## Chondroitin proteoglycan 4 domain-containing protein (C14B1.9) in Caenorhabditis elegans

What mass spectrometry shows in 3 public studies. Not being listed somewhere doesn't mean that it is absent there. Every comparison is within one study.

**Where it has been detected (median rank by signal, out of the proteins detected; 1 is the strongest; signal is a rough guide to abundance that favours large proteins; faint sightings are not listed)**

- whole organism [rank 2400 of 4500 (1 study)]

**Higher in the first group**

- cisplatin (300 ug/ml, 6 h) vs untreated [1-day-old adult Caenorhabditis elegans wild-type worms]: 2.2x (n=4)

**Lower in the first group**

- ufd-3 mutant vs wild type [whole Caenorhabditis elegans worms]: 2.5x (n=3)